**SNCG Gamma-synuclein in Cavia porcellus**

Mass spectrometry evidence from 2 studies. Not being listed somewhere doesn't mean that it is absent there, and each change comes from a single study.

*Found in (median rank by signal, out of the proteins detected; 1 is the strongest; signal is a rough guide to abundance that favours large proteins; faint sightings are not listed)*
- retina | rank 770 of 6600 (1 study)
- choroid | rank 1700 of 6700 (1 study)
- sclera | rank 2400 of 6100 (1 study)

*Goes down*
- left ventricle free wall of guinea pig hearts; aortic constriction plus isoproterenol heart failure vs sham control: 1.7× (n=4)